== OMG Oligodendrocyte-myelin glycoprotein, Bos taurus ==

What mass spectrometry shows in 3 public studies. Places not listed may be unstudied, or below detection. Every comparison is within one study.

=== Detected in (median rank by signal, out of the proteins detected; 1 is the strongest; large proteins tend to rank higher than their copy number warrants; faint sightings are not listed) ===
* vitreous humor | rank 480 of 1200 (1 study)
* cerebral cortex | rank 710 of 1200 (1 study)
* arcuate nucleus | rank 2900 of 4300 (1 study)